SAM3, S-adenosylmethionine permease SAM3, Saccharomyces cerevisiae

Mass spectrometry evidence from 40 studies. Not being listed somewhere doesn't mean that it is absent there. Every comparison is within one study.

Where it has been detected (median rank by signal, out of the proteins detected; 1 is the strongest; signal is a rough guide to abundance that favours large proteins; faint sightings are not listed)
- cultured cells  rank 1700 of 3800 (32 studies, middle half 1300 to 2100)

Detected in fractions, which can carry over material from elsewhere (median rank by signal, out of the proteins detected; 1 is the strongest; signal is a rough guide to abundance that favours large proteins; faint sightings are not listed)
- cultured cells, carbonate-washed membranes  rank 170 of 2900 (1 study)
- cultured cells, ER membranes, Rtn1 immunoisolation  rank 210 of 1600 (1 study)
- cultured cells, 12,000 g pellet  rank 360 of 3600 (1 study)
- cultured cells, 6,000 g pellet  rank 470 of 4000 (1 study)
- cultured cells, crude membranes  rank 540 of 3500 (1 study)
- cultured cells, 1,000 g pellet  rank 600 of 3900 (1 study)
- cultured cells, 3,000 g pellet  rank 660 of 3900 (1 study)
- cultured cells, vacuoles  rank 560 of 2100 (1 study)
- cultured cells, 24,000 g pellet  rank 760 of 3400 (1 study)
- cultured cells, vacuolar membrane  rank 760 of 2600 (1 study)

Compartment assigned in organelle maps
- plasma membrane  yeast cells

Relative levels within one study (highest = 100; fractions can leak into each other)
- fractions of cultured cells: ER membranes, Rtn1 immunoisolation 100, carbonate-washed membranes 54, crude membranes 23, whole 10
- fractions of cultured cells: 6,000 g pellet 100, 12,000 g pellet 97, 1,000 g pellet 79, 3,000 g pellet 73, down to cytosol 1

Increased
- nitrogen limitation (C/N 30) vs carbon limitation — Saccharomyces cerevisiae chemostat cultures at dilution rate 0.2 per hour — 1.8× (n=2)
- nitrogen limitation (C/N 50) vs carbon limitation — Saccharomyces cerevisiae chemostat cultures at dilution rate 0.2 per hour — 1.5× (n=2)

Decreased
- tunicamycin (4 h) vs untreated — wild-type Saccharomyces cerevisiae cells grown in SCD medium — 2.2× (n=4)
- rpn4 deletion vs wild type, both untreated — wild-type Saccharomyces cerevisiae cells grown in SCD medium — 1.5× (n=4)
- ups1Δ vs wild type — Saccharomyces cerevisiae cells grown in synthetic complete glucose medium — 2.2× (n=4)
- Zeocin vs untreated, in wild-type cells — chromatin fraction of alpha-factor G1-arrested Saccharomyces cerevisiae cells — 1.4× (n=3)
- glycerol-evolved clones vs parental strain, grown in the glycerol evolution medium — diploid wine yeast Saccharomyces cerevisiae cultures grown in the glycerol evolution medium (glycerol, phenylalanine, threonine) — 2.7× (n=3)
- 37 °C for 60 min vs 25 °C, Hsf1-depleted Msn2/4-deleted cells — Saccharomyces cerevisiae cells — 2.1× (n=3)
- 8 mM DTT (2 h) vs untreated — whole-cell homogenate of Saccharomyces cerevisiae (strain SSY122) cells grown in SCD medium — 2.7× (n=3)
- 2 ug/ml tunicamycin (3 h) vs untreated — whole-cell homogenate of Saccharomyces cerevisiae (strain SSY122) cells grown in SCD medium — 1.6× (n=3)
- PSD1 overexpression import stress vs no stress — whole-cell lysates of W303 yeast expressing V5-Pdr3 — 1.6× (n=3)
- oleate vs glucose as carbon source — whole cells of Saccharomyces cerevisiae strain BY4741 — 3.6× (n=4)
- prior heat shock vs no heat shock, 1 h glucose starvation — haploid Saccharomyces cerevisiae cells grown in SCD medium — 2.4× (n=4)
- prior heat shock vs no heat shock, 20 h glucose starvation — haploid Saccharomyces cerevisiae cells grown in SCD medium — 2.2× (n=4)
- prior heat shock vs no heat shock, 1 h glucose starvation with antimycin A — haploid Saccharomyces cerevisiae cells grown in SCD medium — 2× (n=4)
- prior heat shock vs no heat shock, 20 h glucose starvation with antimycin A — haploid Saccharomyces cerevisiae cells grown in SCD medium — 2.1× (n=4)

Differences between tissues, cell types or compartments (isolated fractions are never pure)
- Elo3-isolated ER membranes vs whole cell lysate — Saccharomyces cerevisiae cells expressing Elo3 bait grown in SCD complete medium — 5.1× higher (n=3)
- Rtn1-isolated ER membranes vs whole cell lysate — Saccharomyces cerevisiae cells expressing Rtn1 bait grown in SCD complete medium — 5.9× higher (n=3)

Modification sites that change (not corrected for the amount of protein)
- S20 phosphorylation (Q08986): 8 days of starvation vs exponential growth, both untreated — Saccharomyces cerevisiae cells grown in SD medium — quantified only in exponential untreated (n=3)
- S20 phosphorylation (Q08986): starvation vs exponential growth — Saccharomyces cerevisiae BY4741 cells — 44× lower (n=2)
- S40 phosphorylation (Q08986): nitrogen starvation vs exponential growth, wild type — Saccharomyces cerevisiae wild-type cells grown in synthetic dextrose complete medium — 1.9× lower (n=6)
- T18 phosphorylation (Q08986): nitrogen starvation vs exponential growth, wild type — Saccharomyces cerevisiae wild-type cells grown in synthetic dextrose complete medium — 1.6× lower (n=6)
- T18 phosphorylation (Q08986): starvation vs exponential growth — Saccharomyces cerevisiae BY4741 cells — quantified only in Exponential (n=2)
- T21 phosphorylation (Q08986): starvation vs exponential growth — Saccharomyces cerevisiae BY4741 cells — quantified only in Exponential (n=2)